Title: Arabidopsis thaliana At5g09620, Octicosapeptide/Phox/Bem1p family protein

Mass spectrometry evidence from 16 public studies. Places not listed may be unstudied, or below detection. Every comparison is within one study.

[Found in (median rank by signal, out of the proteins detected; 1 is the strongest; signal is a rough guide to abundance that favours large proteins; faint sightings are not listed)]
  whole plant	rank 1700 of 7700 (2 studies, 1400 to 2100)
  leaf epidermis	rank 1200 of 3700 (1 study)
  leaf epidermis (Arabidopsis thaliana with Fusarium graminearum)	rank 1400 of 3600 (1 study)
  leaf	rank 1600 of 2800 (1 study)
  seedling	rank 2400 of 5600 (6 studies, 1300 to 3300)

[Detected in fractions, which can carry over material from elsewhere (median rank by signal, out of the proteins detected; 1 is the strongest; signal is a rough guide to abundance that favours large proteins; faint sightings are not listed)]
  cell suspension culture, soluble fraction	rank 1300 of 6000 (1 study)

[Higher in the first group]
  seeds of Arabidopsis thaliana Col-0 | 72 h vs 48 h after imbibition | 2.1× (n=3)

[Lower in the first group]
  whole seedlings of Arabidopsis thaliana Col-0 grown 3 days in the dark | 96 h white light vs 0 h (etiolated) | 1.7× (n=3)

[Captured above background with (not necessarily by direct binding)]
  streptavidin pull-downs from 5-day-old Arabidopsis thaliana seedlings | nuclear TurboID-YFP-NLS vs wild type, both with 50 µM biotin for 3 h | quantified only in nuclear TbID 3 h (n=3)
  transgenic Arabidopsis thaliana seedlings expressing TurboID fusions, grown 16 days on 14N or 15N medium | BIN2-YFP-TurboID vs YFP-YFP-TurboID proximity labeling | 6.2× (n=2)
  streptavidin pull-downs of biotinylated proteins from 4-day-old Arabidopsis thaliana seedlings | PNET1-TurboID pull-down vs wild type | quantified only in PNET1-TurboID (n=2)

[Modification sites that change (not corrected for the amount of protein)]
  S16 phosphorylation (AT5G09620): Arabidopsis thaliana suspension cell cultures | phosphate vs phosphate-starved | 6× lower (n=4)
  S16 phosphorylation (AT5G09620): Arabidopsis thaliana suspension cell cultures | phosphite vs phosphate-starved | 8.5× lower (n=3)
  Y6 phosphorylation (AT5G09620): Arabidopsis thaliana suspension cell cultures | phosphate vs phosphate-starved | 2.7× lower (n=4)
  Y6 phosphorylation (AT5G09620): Arabidopsis thaliana suspension cell cultures | phosphite vs phosphate-starved | 2.3× lower (n=3)